Ubiquitin carboxyl-terminal hydrolase 7 (Usp7), Drosophila melanogaster [Q9VYQ8]

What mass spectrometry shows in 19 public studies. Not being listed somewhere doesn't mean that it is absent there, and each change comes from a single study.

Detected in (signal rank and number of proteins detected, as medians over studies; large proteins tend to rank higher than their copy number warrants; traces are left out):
S2R+ cells — #320 of 4200 (1 study)
preblastoderm embryo extract — #270 of 2500 (1 study)
embryo — #430 of 1600 (1 study)
testis — #840 of 5700 (1 study)
head — #820 of 4600 (4 studies, 420 to 1400)
midgut — #920 of 2400 (1 study)
S2 cells (Drosophila melanogaster with Cricket paralysis virus) — #720 of 1400 (1 study)
prepupa — #1800 of 6900 (1 study)
whole body — #1500 of 4900 (2 studies, 1200 to 1900)
S2 cells — #860 of 1400 (1 study)
larva — #1700 of 5100 (2 studies, 1500 to 1800)
flight muscle — #1500 of 2200 (1 study)

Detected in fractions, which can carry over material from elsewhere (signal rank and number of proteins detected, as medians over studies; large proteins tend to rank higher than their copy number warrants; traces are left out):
L2-4 cells, soluble nuclear extract — #980 of 3800 (1 study)
L2-4 cells, cytoplasm — #930 of 3300 (1 study)

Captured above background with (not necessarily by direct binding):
NTAP-Ph pull-down vs mock pull-down [anti-protein A pull-downs from cryo-milled Drosophila melanogaster embryos]: 2.2× (n=3)
cytosolic V5-TurboID vs lacZ without TurboID [NeutrAvidin pull-downs of biotinylated proteins from fat body of Drosophila melanogaster larvae 0 h after wing imaginal disc ablation]: 7.4× (n=3)
cytosolic V5-TurboID vs lacZ without TurboID [NeutrAvidin pull-downs of biotinylated proteins from fat body of non-ablated Drosophila melanogaster larvae, sampled at the 0 h time point]: 14× (n=3)

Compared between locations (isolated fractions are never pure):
jump muscle vs flight muscle [Drosophila melanogaster]: 1.4× higher (n=2)

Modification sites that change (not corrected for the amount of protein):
K304 SUMOylation (diGly remnant on lysine) (Q9VYQ8): 6xHis-SUMO-TR pull-down vs wild-type control pull-down [ovaries of adult Drosophila melanogaster, Ni-affinity purified and K-GG enriched]: quantified only in His-SUMO (n=3)